Whole-body proteome of DJ-1beta knockout versus wild-type Drosophila melanogaster

Whole flies lacking DJ-1beta were compared with wild-type flies by label-free proteomics. DJ-1beta is the fly orthologue of human PARK7 (DJ-1), a gene linked to early-onset Parkinson's disease and proposed here to prevent damage caused by 1,3-bisphosphoglycerate.

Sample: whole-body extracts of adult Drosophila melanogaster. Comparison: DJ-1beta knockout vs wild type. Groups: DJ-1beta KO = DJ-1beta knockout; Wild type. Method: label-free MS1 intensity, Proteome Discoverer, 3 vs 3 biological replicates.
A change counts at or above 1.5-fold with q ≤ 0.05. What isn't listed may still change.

Of 3121 proteins tested, 4 were higher and 4 lower in “DJ-1beta KO” than in “Wild type”.

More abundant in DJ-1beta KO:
{"Symbol": "CG43090", "Fold": "18-fold", "Same direction in": "3/3"}
{"Symbol": "CG9360", "Fold": "3.1-fold", "Same direction in": "3/3"}

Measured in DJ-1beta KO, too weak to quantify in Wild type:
{"Gene name": "TotM", "Name": "Protein Turandot M", "Replicates detected": "3/3"}
{"Gene name": "Prp39", "Name": "Pre-mRNA-processing factor 39", "Replicates detected": "3/3"}

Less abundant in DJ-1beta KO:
{"Gene name": "dj-1beta", "Protein name": "Protein dj-1beta", "Fold": "22-fold", "Same direction in": "3/3"}
{"Gene name": "CG3699", "Protein name": "", "Fold": "2.5-fold", "Same direction in": "3/3"}
{"Gene name": "bero", "Protein name": "UPAR/Ly6 domain-containing protein bero", "Fold": "1.8-fold", "Same direction in": "3/3"}
{"Gene name": "CG3835", "Protein name": "", "Fold": "1.7-fold", "Same direction in": "3/3"}

Apart from the strong loss of dj-1beta itself, a handful of proteins pass the test, among them the stress-inducible humoral factor TotM and several uncharacterised CG genes. Mutant and control fly stocks can differ in genetic background, so such isolated changes may not all stem from the knockout.